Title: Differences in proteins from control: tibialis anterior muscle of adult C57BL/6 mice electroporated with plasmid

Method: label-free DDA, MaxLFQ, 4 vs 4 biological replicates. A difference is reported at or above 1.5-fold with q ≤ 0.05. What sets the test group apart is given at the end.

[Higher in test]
- Serpinb1a — 2.3x, 2/2 agree
- Ptma — 2.3x, 3/3 agree
- Xirp1 — 2.3x, 4/4 agree
- Coro1a — 2x, 4/4 agree
- H1-5 — 1.8x, 4/4 agree
- Cap1 — 1.8x, 4/4 agree
- Lcp1 — 1.8x, 4/4 agree
- Tubb5 — 1.7x, 4/4 agree
- H1-2 — 1.7x, 4/4 agree
- Uba52/Rps27a/Ubb/… — 1.7x, 4/4 agree
- Ncl — 1.6x, 4/4 agree
- Hist1h2bp/H2bc12/H2bc4/… — 1.6x, 4/4 agree
- Pfn1 — 1.6x, 4/4 agree
- Cfl1 — 1.6x, 4/4 agree
- H3-3a/H3-5 — 1.6x, 4/4 agree
- Marcks — 1.6x, 4/4 agree
- Pgd — 1.6x, 4/4 agree
- Tuba1b — 1.5x, 4/4 agree
- Arl6ip5 — 1.5x, 4/4 agree
- Arf1/Arf3/Arf2 — 1.5x, 4/4 agree
- H4c1 — 1.5x, 4/4 agree

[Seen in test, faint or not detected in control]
- Trim63 — 4/4 replicates

What differed: MuRF1 overexpression vs empty vector control. MuRF1 (Trim63) is a muscle-specific E3 ubiquitin ligase that is induced during muscle atrophy and tags muscle proteins for degradation. One tibialis anterior muscle per mouse received a MuRF1 expression plasmid by electroporation and the opposite muscle received an empty vector. Fourteen days later, whole-muscle proteins were quantified by label-free shotgun mass spectrometry.

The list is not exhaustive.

MuRF1 itself was detected only in the overexpressing muscles. Most other increases are modest and fall on leukocyte proteins (Serpinb1a, coronin-1A, plastin-2), histones, cytoskeletal and actin-remodelling proteins (tubulins, profilin-1, cofilin-1, Cap1), and the injury-associated Xirp1. This pattern suggests immune-cell infiltration and tissue remodelling, so part of the change may reflect altered cell composition.